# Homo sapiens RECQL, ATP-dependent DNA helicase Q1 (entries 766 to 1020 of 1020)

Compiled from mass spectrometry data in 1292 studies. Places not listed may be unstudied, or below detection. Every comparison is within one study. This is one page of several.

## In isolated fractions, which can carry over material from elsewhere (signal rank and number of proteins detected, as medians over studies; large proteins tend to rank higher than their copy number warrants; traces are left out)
- glioblastoma cells, mitochondria-associated membranes | #410 of 7500 (1 study)
- SU-DHL-5 cells, chromatin | #290 of 3400 (1 study)
- PC-3 cells, membranes | #350 of 4600 (1 study)
- colorectal cancer cell lines, culture medium | #330 of 4100 (1 study)
- IMR-90 cells, insoluble fraction | #470 of 7300 (1 study)
- keratinocytes, integrin adhesion complexes | #210 of 1500 (1 study)
- engineered vascular tissue, ECM-enriched extract (guanidine) | #510 of 7800 (1 study)
- RPE1 cells, DNA-protein cross-links | #280 of 2200 (1 study)
- pancreatic cancer cell lines, nucleus | #350 of 2800 (1 study)
- BEAS-2B cells, nucleus | #410 of 3600 (1 study)
- Huh7 cells, nucleus | #480 of 4200 (1 study)
- metastatic melanoma tissue, extracellular vesicles | #570 of 6000 (1 study)
- RPE1 cells, chromatin | #510 of 4600 (1 study)
- iPSC-derived cardiac fibroblast matrix, decellularized extracellular matrix | #600 of 5700 (1 study)
- HAP1 cells, nucleus | #400 of 2400 (1 study)
- trophectoderm stem cells, nanovesicles | #380 of 2100 (1 study)
- H1703 cells, culture medium | #280 of 1100 (1 study)
- primary NK cells, extracellular vesicles | #380 of 1700 (1 study)
- fibroblasts, organelles | #740 of 6700 (1 study)
- foreskin fibroblasts, cytoplasm | #720 of 5900 (1 study)
- engineered vascular tissue, soluble extract | #860 of 8100 (1 study)
- breast fibroblasts, extracellular vesicles | #420 of 1900 (1 study)
- LAPC-4 cells, extracellular vesicles | #740 of 5600 (1 study)
- brain microvascular endothelial cells, extracellular vesicles | #470 of 2200 (2 studies, 310 to 630)
- LS1034 cells, culture medium | #750 of 5700 (1 study)
- brain microvascular endothelial cells, extracellular vesicles (Homo sapiens with Escherichia coli) | #360 of 1200 (1 study)
- MHCC97L cells, extracellular vesicles | #400 of 1500 (1 study)
- fibroblasts, culture medium | #440 of 1700 (1 study)
- naive pluripotent stem cells, chromatin | #810 of 5600 (1 study)
- KBM-7 cells, chromatin | #620 of 3200 (1 study)
- HBEC34-KT cells, culture medium | #790 of 5000 (1 study)
- SK-BR-3 cells, membranes | #560 of 2500 (1 study)
- fibroblasts, organelles (Homo sapiens with Murine respirovirus) | #940 of 6700 (1 study)
- HS-5 cells, culture medium | #530 of 1900 (1 study)
- ASC52telo cells, extracellular vesicles | #770 of 3700 (1 study)
- K562 cells, NP-40-soluble fraction | #940 of 5400 (1 study)
- T128 cells, cell surface | #680 of 2800 (1 study)
- Expi293F cells, extracellular vesicles | #710 of 2900 (1 study)
- AC16 cells, extracellular vesicles | #600 of 2000 (1 study)
- Jurkat cells, extracellular vesicles | #860 of 4100 (2 studies, 680 to 1000)
- kidney organoids, extracellular matrix | #810 of 3500 (1 study)
- MIA PaCa-2 cells, culture medium | #690 of 2500 (1 study)
- NCCIT cells, membranes | #800 of 3400 (1 study)
- H1299 cells, nuclear inclusions | #800 of 3300 (1 study)
- SW480 cells, culture medium | #660 of 2200 (1 study)
- HCT116 cells, nucleus | #970 of 4700 (1 study)
- PNT2 cells, membranes | #800 of 3000 (1 study)
- MM.1S cells, cell surface | #790 of 2900 (1 study)
- vascular smooth muscle cells, extracellular vesicles | #920 of 3900 (1 study)
- foreskin fibroblasts, nucleus | #990 of 4500 (1 study)
- L363 cells, cell surface | #810 of 3000 (1 study)
- BLaER1 cells, chromatin | #1100 of 4800 (1 study)
- pancreatic cancer cell lines, cell surface | #920 of 3600 (1 study)
- HEK293F cells, nucleus | #1100 of 5100 (1 study)
- kidney organoids, cellular fraction | #1000 of 4100 (1 study)
- HEK293 cells, soluble fraction | #1100 of 4300 (1 study)
- HEK293T cells, REEP5-positive ER membrane vesicles | #980 of 3700 (1 study)
- HEK293 cells, chromatin | #1100 of 4500 (1 study)
- NB-EBC1 cells, plasma membrane | #1300 of 5000 (1 study)
- IMR-90 cells, soluble fraction | #1800 of 7100 (1 study)
- HEK293T cells, microsomes | #1700 of 6400 (1 study)
- A549 cells, early endosomes (Homo sapiens with Influenza A virus) | #2000 of 7400 (1 study)
- A549 cells, late endosomes (Homo sapiens with Influenza A virus) | #2100 of 7200 (1 study)

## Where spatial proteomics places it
- nucleus | U2OS cells, NCI-H1568 cells, NCI-H1975 cells, NCI-H2009 cells, NCI-H727 cells, Flp-In 293 cells, MRC-5 cells, HEK293 cells, SGBS preadipocytes, iNeurons, CFBE41o- cells

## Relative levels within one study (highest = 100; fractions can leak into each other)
- thyroid cancer cells 100, pleura cancer cell lines 74, kidney cancer cell lines 71, skin cancer cell lines 63, down to autonomic ganglia cancer cell lines 23
- SUM149PT cells 100, T47D cells 73, HCC1143 cells 68, BT-20 cells 61, down to HCC1419 cells 34
- liver sinusoidal endothelial cells 100, Kupffer cells 98, hepatic stellate cells 49, hepatocytes 5
- foreskin fibroblasts 100, embryoid bodies 59, induced pluripotent stem cells 54
- RKO cells 100, induced pluripotent stem cells 36, HT-29 cells 32
- NB4 cells 100, ML-2 cells 91, PL-21 cells 74, SD-1 cells 67, down to KG-1 cells 23
- G-361 cells 100, RPMI-7951 cells 69, A375 cells 65, SK-MEL-3 cells 65, down to SH-4 cells 34
- SU.86.86 cells 100, KYSE-270 cells 64, COR-L24 cells 63, TT cells 34
- 2102Ep cells 100, foreskin fibroblasts 49, embryonic stem cells 30
- SK-BR-3 cells membranes 100, PNT2 cells membranes 70, Caco-2 cells membranes 28
- HFE cells 100, MKN cells 22, NUGC cells 14
- HUVEC 100, iPSC-derived endothelial cells 77, induced pluripotent stem cells 28
- fractions of trophectoderm stem cells: nanovesicles 100, whole 44
- SK-N-AS cells 100, HEK293T cells 58, CAL-33 cells 55, Jurkat cells 48
- stromal vascular fraction 100, white adipose tissue 45, adipocytes 31
- U2OS cells 100, RPE1 cells 91, HEK293T cells 49, HCT116 cells 39
- SNU-387 cells 100, PLC/PRF/5 cells 85, HLE cells 66, HLF cells 61, down to HepG2 cells 39
- SK-MEL-2 cells 100, NCI-H2030 cells 93, LPS141 cells 92, BLM cells 89, down to MCF7 cells 37
- SW1990 cells 100, MIA PaCa-2 cells 55, Panc 10.05 cells 48, AsPC-1 cells 43, down to HPAC cells 30
- SNU-387 cells 100, PLC/PRF/5 cells 85, PH5CM-LTb1 cells 72, PH5CH-LTm cells 69, down to HepG2 cells 39
- NCI-H23 cells culture medium 100, NCI-H1975 cells culture medium 28, NCI-H1437 cells culture medium 26
- ES-2 cells 100, JHOC-5 cells 59, NIH:OVCAR-3 cells 47, A2780 cells 46, down to CaOV3 cells 24
- fractions of neural stem cells: nucleus 100, whole 28, cytosol 27
- MCF10A cells 100, BT-549 cells 78, MDA-MB-231 cells 17
- fractions of MDA-MB-231 cells: small extracellular vesicles 100, blebbisomes 39, large extracellular vesicles 34, motile vesicles 32

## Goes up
- purified blood neutrophil granulocytes from humans; leukocyte adhesion deficiency vs healthy: 2.8× (n=3)
- colon mucosa from surgical resections of humans; inflamed Crohn's disease vs non-IBD control: 1.6× (n=8)
- colorectal adenocarcinoma tissue of colorectal cancer patients vs colonic mucosa of colorectal cancer patients; colorectal adenocarcinoma vs matched benign colonic mucosa: 2.1× (n=15)
- human GSC456 glioblastoma stem cells; YRDC knockdown vs control knockdown, both in high threonine medium: 1.4× (n=4)
- human HCT116 colorectal cancer cells; CSC-enriched spheroids in serum-free 3D culture vs adherent parental cells in serum-containing medium: 1.9× (n=3)
- human HEK293 cells; SDHA knockout vs control: 1.5× (n=3)
- AIFM1 complex size-exclusion fractions (100-200 kDa) of lysates from human HEK293T cells; AIFM1 knockout vs wild type: quantified only in AIFM1 KO (n=4)
- human HEK293T cells; MG132 vs DMSO in cysteine-free medium: 1.6× (n=4)
- human iPSC-derived NGN2-induced glutamatergic neurons; differentiation time point 10 vs time point 1: 2× (n=2)
- human iPSC-derived endothelial cells vs human induced pluripotent stem cells; iPSC-derived endothelial cells (day 21) vs undifferentiated iPSCs: 2.9× (n=3)
- human NGN3-inducible iPSC-derived neurons (NGN3m line) differentiated in culture; day 3 vs day 0 of doxycycline-induced NGN3 differentiation: 1.7× (n=3)
- formalin-fixed paraffin-embedded kidney transplant biopsies from patients; polyomavirus BK nephropathy vs stable graft function control: quantified only in BK nephropathy (n=5, technical repeats)
- liver tissue from patients with hepatocellular carcinoma; hepatocellular carcinoma tumor vs adjacent non-tumor tissue: 2.8× (n=124)
- liver tissue of hepatocellular carcinoma patients; hepatocellular carcinoma tumor vs matched adjacent non-tumor tissue: 2.4× (n=8)
- formalin-fixed paraffin-embedded liver tissue from patients with hepatocellular carcinoma; lymphocyte-rich hepatocellular carcinoma vs adjacent normal tissue: 2.2× (n=13)
- early-stage non-small cell lung cancer tumours; large cell neuroendocrine carcinoma vs adenocarcinoma: 1.4× (n=10)
- human MCF10A cells; TGF-β1 (10 days) vs untreated: 1.4× (n=2)
- human MDA-MB-231 triple-negative breast cancer cells; radioresistant vs parental (radiosensitive): 1.7× (n=3)
- extracellular vesicles secreted by human MOLM-14 acute myeloid leukemia cells; 100 nM crenolanib vs DMSO control: 1.3× (n=3)
- formalin-fixed paraffin-embedded pancreas tissue from people; acinar cell carcinoma vs normal: 1.7× (n=9)
- formalin-fixed paraffin-embedded pancreas tissue from people; pancreatoblastoma vs normal: 1.7× (n=9)
- formalin-fixed paraffin-embedded pancreas tissue from people; pancreatic ductal adenocarcinoma vs normal: 1.9× (n=9)
- human PaTu-8902 pancreatic cancer cells; 500 nM brequinar (7 days) vs DMSO: 1.4× (n=3)
- human PaTu-8902 pancreatic cancer cells; 5 uM brequinar (7 days) vs DMSO: 2.7× (n=3)
- human induced pluripotent stem cell-derived retinal pigment epithelium monolayers; 48 h after enzymatic dissociation vs undissociated monolayer: 1.5× (n=3)
- human SUM159 breast cancer cells; MZ1-resistant vs parental: 1.8× (n=4)
- laser-microdissected grey matter of temporal cortex from human post-mortem brain; semantic dementia vs non-demented controls: 2× (n=22)
- PMA-differentiated human THP-1 macrophages vs human THP-1 cells; PMA-differentiated M0 macrophages vs undifferentiated THP-1 monocytes: 1.6× (n=3)
- human U1 promonocytic cells latently infected with HIV-1; prostratin vs untreated: 1.3× (n=3)
- culture supernatant of human U937 cells; TNF plus Smac mimetic plus IDN-6556 (7 h) vs untreated: 1.8× (n=4)

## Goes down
- primary human brain astrocytes cultured from healthy cortical tissue; SARS-CoV-2 infection vs mock: 1.3× (n=3)
- primary human brain astrocytes cultured from healthy cortical tissue; HIV-1 and SARS-CoV-2 co-infection vs mock: 1.3× (n=3)
- primary B cells isolated from human peripheral blood and cultured; EBV infection (2 days) vs uninfected: 1.6× (n=3)
- primary B cells isolated from human peripheral blood and cultured; EBV infection (4 days) vs uninfected: 2.1× (n=3)
- primary B cells isolated from human peripheral blood and cultured; EBV infection (7 days) vs uninfected: 2.2× (n=3)
- primary B cells isolated from human peripheral blood and cultured; EBV infection (14 days) vs uninfected: 2.3× (n=3)
- primary B cells isolated from human peripheral blood and cultured; EBV infection (28 days) vs uninfected: 2.3× (n=3)
- chronically stimulated human primary CD8+ T cells expanded in culture; TWS119 (7 µmol/L) vs DMSO: 1.7× (n=3)
- human cerebral organoids derived from stem cells; day 43 vs day 0 of differentiation: 1.4× (n=4)
- human cerebral organoids derived from stem cells; day 70 vs day 0 of differentiation: 1.5× (n=4)
- human cerebral organoids derived from stem cells; day 120 vs day 0 of differentiation: 1.4× (n=4)
- primary chronic lymphocytic leukemia B cells from peripheral blood of patients, cultured ex vivo; 96 h after BCR stimulation vs before stimulation: 1.8× (n=6)
- 10-week cortical organoids differentiated from human induced pluripotent stem cells vs human induced pluripotent stem cells (UCLiOO017-A-1 line); cortical organoids (BrainPhys medium) vs undifferentiated iPSCs: 1.6× (n=3)
- human neocortex-derived neuroepithelial stem cell cultures; 30 days of differentiation vs undifferentiated stem cells: 2.5× (n=3)
- human neocortex-derived neuroepithelial stem cell cultures; 60 days of differentiation vs undifferentiated stem cells: 1.8× (n=3)
- human neocortex-derived neuroepithelial stem cell cultures; 90 days of differentiation vs undifferentiated stem cells: 2.1× (n=3)
- human neocortex-derived neuroepithelial stem cell cultures; 120 days of differentiation vs undifferentiated stem cells: 2.1× (n=2)
- adipocytes differentiated in culture from stromal vascular fraction cells of human subcutaneous adipose tissue; rosiglitazone vs solvent control: 1.7× (n=7)
- conditioned medium of human DiFi colorectal cancer cells; 3D bioreactor vs 2D plate culture, exomeres: quantified only in Exomere 2D (n=3)
- human HT-29 colorectal adenocarcinoma cells; 50 µM mitragynine (24 h) vs DMSO vehicle: 1.5× (n=5)
- human hTERT RPE-1 retinal pigment epithelial cells; ionizing radiation-induced senescence vs proliferating cells: 1.8× (n=4)
- proliferative early-passage human IMR90 lung fibroblasts; Inflachromene (5 days) vs untreated: 1.7× (n=3)
- human iPSC-derived NGN2-induced glial-free excitatory neurons (igNeurons) differentiated from iPSCs; day 40 neurons vs undifferentiated iPSCs: 2× (n=3)
- human induced pluripotent stem cells 201B7 vs human dermal fibroblasts HDF1388 in culture; iPSC 201B7 vs parental dermal fibroblasts: 1.5× (n=3)
- human KOLF2.1J iPSCs differentiated into neurons in culture; day 10 of neuronal differentiation vs undifferentiated iPSCs: 1.7× (n=5)
- human KOLF2.1J iPSCs differentiated into neurons in culture; day 14 of neuronal differentiation vs undifferentiated iPSCs: 2.1× (n=5)
- human KOLF2.1J iPSCs differentiated into neurons in culture; day 21 of neuronal differentiation vs undifferentiated iPSCs: 2.1× (n=5)
- human KOLF2.1J iPSCs differentiated into neurons in culture; day 28 of neuronal differentiation vs undifferentiated iPSCs: 2.6× (n=5)
- human NGN3-inducible iPSC-derived neurons (NGN3m line) differentiated in culture; day 5 vs day 3 of doxycycline-induced NGN3 differentiation: 2× (n=3)
- human Ff-I01 iPSCs differentiated into hepatocyte-like cells in 2D culture; day 7 of differentiation vs day 0 iPSCs: 1.4× (n=3)
- human Ff-I01 iPSCs differentiated into hepatocyte-like cells in 2D culture; day 11 of differentiation vs day 0 iPSCs: 1.4× (n=3)
- human Ff-I01 iPSCs differentiated into hepatocyte-like cells in 2D culture; day 13 of differentiation vs day 0 iPSCs: 1.7× (n=3)
- human Ff-I01 iPSCs differentiated into hepatocyte-like cells in 2D culture; day 17 of differentiation vs day 0 iPSCs: 2.3× (n=2)
- human Ff-I01 iPSCs differentiated into hepatocyte-like cells in 2D culture; day 21 of differentiation vs day 0 iPSCs: 1.4× (n=3)
- human jejunal enteroids derived from adult stem cells; basal-out suspension culture vs Matrigel culture, both in differentiation medium for 6 days: 1.7× (n=4)
- human MDA-MB-231 breast cancer cells; palbociclib (7 days) vs DMSO, in serum-containing medium: 1.8× (n=2)
- human MDA-MB-231 breast cancer cells; palbociclib (7 days) vs DMSO, serum-free medium for the last 24 h: 1.9× (n=3)
- human MDA-MB-231 breast cancer cells vs human MCF-10A breast epithelial cells; MDA-MB-231 triple-negative breast cancer cells vs non-tumorigenic MCF-10A cells: 6× (n=9)
- WHO grade I meningioma tumour tissue from patients; formalin-fixed paraffin-embedded vs fresh frozen preservation: 3× (n=8)
- in vitro differentiated human SGBS adipocytes; 10 µM TBBPS vs DMSO (8 days): 1.6× (n=4)
- human SH-SY5Y neuroblastoma cells infected with Trypanosoma cruzi; ST8Sia2 siRNA silencing vs transfection reagent alone, both infected with T. cruzi: 1.9× (n=3)
- sonicate fluid from arthroplasty components removed at revision surgery from people; periprosthetic joint infection vs non-infectious arthroplasty failure: 2.2× (n=24)

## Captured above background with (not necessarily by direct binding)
- RIME pull-downs from human 42D enzalutamide-resistant prostate cancer cells; ARNTL pull-down vs IgG, enzalutamide-resistant 42D cells: 6.8× (n=4)
- EdU-labelled chromatin pull-downs from human cultured cells; 50 µM EdU vs no EdU: quantified only in 50 µM EdU (n=3)
- streptavidin pull-downs of biotinylated proteins from fixed human cultured cells; 45S rRNA FISH+ labeling vs control: 8.9× (n=3)
- BioID proximity-labeling pull-downs from human Flp-In T-REx 293 cells; BirA-ADAR1 p110 vs BirA-GFP, both poly(I:C) treated: quantified only in p110 poly(I:C) (n=3)
- biotinylated DNA pull-downs from nuclear extracts of human glioblastoma stem cells; IQGAP3 promoter region 1 DNA pull-down vs control pull-down: 27× (n=2)
- biotinylated DNA pull-downs from nuclear extracts of human glioblastoma stem cells; IQGAP3 promoter region 2 DNA pull-down vs control pull-down: 27× (n=2)
- anti-HA pull-downs from formaldehyde-crosslinked human HAP1 cells; SRBD1-HA pull-down vs parental cells without HA tag: 2.1× (n=4)
- nascent DNA iPOND pull-downs from human HCT116 cells; EdU-biotin nascent DNA pull-down vs no biotin-azide control: quantified only in untreated (n=3)
- GFP-Trap pull-downs from nuclear-enriched extracts of human HEK293 Flp-In T-REx cells; eGFP-FAN1 pull-down vs parental cells without GFP-FAN1: 2.6× (n=4)
- pull-downs with recombinant AMP-Rlig1 from lysates of human HEK293 Rlig1-knockout cells vs pull-downs with beads alone from lysates of human HEK293 Rlig1-knockout cells; AMP-Rlig1 pull-down vs bead control, unstressed cells: 6.8× (n=3)
- pull-downs with recombinant AMP-Rlig1 from lysates of human HEK293 Rlig1-knockout cells vs pull-downs with beads alone from lysates of human HEK293 Rlig1-knockout cells; AMP-Rlig1 pull-down vs bead control, menadione-treated cells: 5.6× (n=3)
- human HEK293T cells, nucleus proximity-labeling samples; BmTyr with Cu labeling vs untransfected: quantified only in BmTyr Cu (n=3)
- anti-GFP chromatin pull-downs from human HEK293T cells with doxycycline-induced GFP-tagged protein; ZBTB11-GFP pull-down vs GFP alone: quantified only in ZBTB11-GFP (n=2)
- anti-GFP chromatin pull-downs from human HEK293T cells with doxycycline-induced GFP-tagged protein; ZBTB7A-GFP pull-down vs GFP alone: quantified only in ZBTB7A-GFP (n=2)
- pull-downs of SFB-tagged proteins from human HEK293T cells; SFB-FAM134B pull-down vs SFB-empty pull-down, both with non-targeting siRNA: 2.2× (n=3)
- streptavidin-bead pull-downs from human HEK293T cell lysate; nucleosome pull-down vs empty beads: 53× (n=3)
- streptavidin-bead pull-downs from human HEK293T cell lysate; chromatosome (unmodified H1.2) pull-down vs empty beads: 29× (n=3)
- streptavidin pull-downs of biotinylated proteins from live human HEK293T cells expressing APEX2 constructs; APEX2-lamin A fusion vs free APEX2: 2.3× (n=4)
- lysates of interferon-treated, differentiated HBV-replicating HepG2H1.3 cells, pulled down with streptavidin beads; single-stranded DNA oligomer 034 pull-down vs beads only: quantified only in ssDNA 034 (n=4)
- lysates of interferon-treated, differentiated HBV-replicating HepG2H1.3 cells, pulled down with streptavidin beads; double-stranded DNA oligomer 033 pull-down vs beads only: quantified only in dsDNA 033 (n=4)
- anti-His magnetic bead pull-downs from lysates of human Huh7 cells; His-VHHp62 pull-down vs beads without VHHp62: 4.2× (n=3)
- RIME pull-downs from human LNCaP prostate cancer cells; ARNTL pull-down vs IgG, cells in FBS: 3.7× (n=4)
- RIME pull-downs from human LNCaP prostate cancer cells; ARNTL pull-down vs IgG, cells treated with enzalutamide for 48 h: 2.4× (n=4)
- anti-HSP27 immunoprecipitations from human LNCaP prostate cancer cells; HSP27 immunoprecipitation vs beads-only control: 2.6× (n=3)
- RIME pull-downs from human MCF-7 cells; TRIM24 pull-down vs IgG: quantified only in MCF-7 TRIM24 (n=4)
- RIME pull-downs from human MCF7 cells; anti-ER pull-down vs rabbit IgG, both Nutlin-treated: quantified only in ER Nutlin (n=4)
- streptavidin pull-downs of biotinylated proteins from human MRC-5/hTERT lung fibroblasts expressing TurboID fusions; IRF9-TurboID vs TurboID-GFP, both with IFN-α2 for 20 min: 3× (n=3)
- streptavidin pull-downs of biotinylated proteins from human MRC-5/hTERT lung fibroblasts expressing TurboID fusions; IRF9-TurboID vs TurboID-GFP, both with IFN-α2 for 120 min: 5× (n=3)
- RNA pull-downs from differentiated primary human skeletal muscle myotubes; TMEM9B-AS1 RNA pull-down vs negative control RNA pull-down: 6.8× (n=3)
- Ni-NTA pull-downs of RNF4-TULIP2 constructs from human U2OS cells; RNF4-TULIP2 pull-down vs RNF4-TULIP2-ΔGG pull-down: 42× (n=2)
- streptavidin pull-downs from human U2OS cell lines stably expressing TurboID constructs; TurboID-PML wild type vs TurboID alone: 6.9× (n=3)
- streptavidin pull-downs from human U2OS cell lines stably expressing TurboID constructs; TurboID-PML 3MAS mutant vs TurboID alone: 8.2× (n=3)
- EdU-labelled nascent chromatin captured by iPOC from human U2OS cells; EdU-labelled nascent chromatin capture vs no-EdU control: 3.7× (n=6)
- anti-GFP nanobody pull-downs from nuclear extracts of human U2OS cells; YFP-PML pull-down vs wild-type control pull-down, both untreated: 9.6× (n=4)
- anti-GFP nanobody pull-downs from nuclear extracts of human U2OS cells; YFP-PML pull-down vs wild-type control pull-down, both treated with 1 uM arsenic for 2 h: 7.4× (n=4)
- anti-telomere-factor ChIP pull-downs of crosslinked chromatin from human U2OS cells; TRF2 ChIP vs IgG ChIP: 3.1× (n=4)
- anti-telomere-factor ChIP pull-downs of crosslinked chromatin from human U2OS cells; ZBTB48 ChIP vs IgG ChIP: 3.4× (n=4)
- anti-TRF2 ChIP from crosslinked human U2OS cells vs anti-IgG ChIP from crosslinked human U2OS cells; TRF2 ChIP vs IgG ChIP: 2.1× (n=4)
- anti-GFP pull-downs from human U2OS cells; GFP-VPS4a pull-down vs GFP control pull-down: quantified only in VPS4a bait (n=3)
- streptavidin pull-downs from human U2OS Flp-In T-REx cells expressing TurboID fusions, induced with tetracycline for 24 h; TurboID-TAp53β pull-down vs TurboID alone: 8.8× (n=3)
- streptavidin pull-downs from human U2OS Flp-In T-REx cells expressing TurboID fusions, induced with tetracycline for 24 h; TurboID-TAp53γ pull-down vs TurboID alone: 2.8× (n=3)
- streptavidin pull-downs from human U2OS Flp-In T-REx cells expressing TurboID fusions, induced with tetracycline for 24 h; TurboID-Δ133p53α pull-down vs TurboID alone: 4.1× (n=3)
- streptavidin pull-downs from human U2OS Flp-In T-REx cells expressing TurboID fusions, induced with tetracycline for 24 h; TurboID-Δ40p53α pull-down vs TurboID alone: 14× (n=3)
- RIME chromatin pull-downs from human VCaP cells; SUMO2/3 pull-down vs IgG control pull-down, vehicle-treated: 19× (n=3)
- RIME chromatin pull-downs from human VCaP cells; AR pull-down vs normal rabbit serum control pull-down, both with DHT for 2 h: quantified only in AR DMSO DHT (n=3)

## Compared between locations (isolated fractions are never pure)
- Homo sapiens; embryonal carcinoma cells vs foreskin fibroblasts: 2.2× higher (n=3)
- Homo sapiens; primary adipocytes vs stromal vascular fraction: 3.2× lower (n=7)
- conditioned medium of human DiFi colorectal cancer cells; supermeres vs extracellular vesicle pellet, 2D culture: 11× lower (n=3)
- conditioned medium of human DiFi colorectal cancer cells; exomeres vs extracellular vesicle pellet, 3D culture: quantified only in EV pellet 3D (n=3)
- conditioned medium of human DiFi colorectal cancer cells; supermeres vs extracellular vesicle pellet, 3D culture: quantified only in EV pellet 3D (n=3)
- Homo sapiens; fibroblasts vs embryonic stem cells: 1.6× higher (n=3)
- Homo sapiens; fibroblasts vs iPSCs: 1.9× higher (n=3)
- Homo sapiens; foreskin fibroblasts vs H9 embryonic stem cells: 1.3× higher (n=3)
- Homo sapiens; foreskin fibroblasts vs HS980 embryonic stem cells: 1.3× higher (n=3)
- Homo sapiens; HCT116 vs HCT15 cells, both with BSA vehicle: 1.7× lower (n=6)
- Homo sapiens HEK293F cells; nuclear fraction vs cytoplasmic fraction: 2.3× higher (n=4)
- human HEK293T cells expressing cleavable epitope-tagged SEC61b; microsomes vs cell lysate: 1.3× lower (n=3)
- Homo sapiens; hepatic stellate cells vs hepatocytes: 8.2× higher (n=3)
- Homo sapiens; HUVECs vs iPSCs: 3.6× higher (n=3)
- Homo sapiens iPSC-derived cortical neurons; neurites vs somata, wild-type ZNF804A: 2.1× lower (n=5)
- extracellular vesicles from conditioned medium of human Jurkat cells; 100,000 g pellet vs 10,000 g pellet: 1.6× lower (n=3)
- sorted cells of the IDH1-mutant astrocytoma-derived line LGG275 after growth factor withdrawal; CD44-negative GLAST-negative oligodendrocyte-like cells vs CD44-positive GLAST-positive astrocyte-like cells: 1.8× higher (n=3)
- Homo sapiens; liver sinusoidal endothelial cells vs hepatocytes: 15× higher (n=3)
- laser-microdissected formalin-fixed paraffin-embedded lung sections from people with idiopathic pulmonary fibrosis; blood vessels vs alveoli: 5.2× lower (n=3)
- Homo sapiens; MCF-7 vs HEK293 cells: 1.8× lower (n=3)
- extracellular vesicles from human MDA-MB-231 breast cancer cells; MoVes vs small EVs: 3× lower (n=3)
- Homo sapiens; monocytes vs CD8+ T cells: 4.3× lower (n=4)
- human neural stem cells; nucleus vs whole cell input: 3.3× higher (n=4)
- human neural stem cells; nucleus vs cytosol: 3.4× higher (n=4)
- Homo sapiens; stroma vs tumor epithelium: 1.6× higher (n=15)
- Homo sapiens; RKO cells vs iPSCs: 2.7× higher (n=3)
- Homo sapiens; SCC-25 cells vs HSC-6 cells: 4.8× higher (n=3)
- human SW480 colorectal cancer cells; small extracellular vesicles vs cell lysate: quantified only in SW480 lysate (n=3)
- human SW480 colorectal cancer cells; small membrane-bound remnants vs cell lysate: 3.3× lower (n=3)
- human SW620 colorectal cancer cells; large extracellular vesicles vs cell lysate: 11× lower (n=3)
- human SW620 colorectal cancer cells; small membrane-bound remnants vs cell lysate: quantified only in SW620 lysate (n=3)
- Homo sapiens trophectoderm stem cells; extruded nanovesicles vs whole cell lysate: 1.9× higher (n=5)
- Homo sapiens; whole adipose tissue vs stromal vascular fraction: 2.1× lower (n=7)

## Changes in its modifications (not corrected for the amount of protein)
- K206 acetylation (P46063): human HAP1 cells; HDAC3 knockout with catalytically inactive HDAC3 vs wild type: 1.5× higher (n=3)
- K613 acetylation (P46063): human JJN3 multiple myeloma cells; KANSL2 knockout vs wild type: 2.1× lower (n=4)
- S597 phosphorylation (P46063): human retinal pigment epithelial cells; USP7 inhibitor (2 h) vs untreated: 1.7× higher (n=3)
- S597 phosphorylation (P46063): human retinal pigment epithelial cells; USP7 inhibitor (4 h) vs untreated: 1.7× higher (n=2)
- S597 phosphorylation (P46063): human retinal pigment epithelial cells; okadaic acid vs untreated: 1.4× higher (n=3)
- S602 phosphorylation (P46063): human retinal pigment epithelial cells; USP7 inhibitor (2 h) vs untreated: 1.7× higher (n=3)
- S602 phosphorylation (P46063): human retinal pigment epithelial cells; USP7 inhibitor (4 h) vs untreated: 2.3× higher (n=2)
- S602 phosphorylation (P46063): human retinal pigment epithelial cells; okadaic acid vs untreated: 2.7× higher (n=3)
- S603 phosphorylation (P46063): human pancreatic ductal adenocarcinoma cells; copanlisib (24 h) vs vehicle control (24 h): 4.7× lower (n=3)
- S603 phosphorylation (P46063): human pancreatic ductal adenocarcinoma cells; copanlisib plus subasumstat (24 h) vs vehicle control (24 h): 3.6× lower (n=3)
- S634 phosphorylation (P46063): human BL-2 Burkitt lymphoma cells; 30 min anti-IgM stimulation vs unstimulated, both with DMSO solvent: 2.4× lower (n=2)
- S634 phosphorylation (P46063): human RPE-1 retinal pigment epithelial cells; DYRK1A(WT)-SFB overexpression vs parental: 1.7× lower (n=4)
- S634 phosphorylation (P46063): human RPE-1 retinal pigment epithelial cells; kinase-dead DYRK1A(K188R)-SFB vs wild-type DYRK1A-SFB overexpression: 1.6× higher (n=4)
- S636 phosphorylation (P46063): human retinal pigment epithelial cells; USP7 inhibitor (2 h) vs untreated: 1.4× higher (n=3)
- S636 phosphorylation (P46063): human retinal pigment epithelial cells; USP7 inhibitor (4 h) vs untreated: 2× higher (n=2)
- S636 phosphorylation (P46063): human retinal pigment epithelial cells; okadaic acid vs untreated: 2.6× higher (n=3)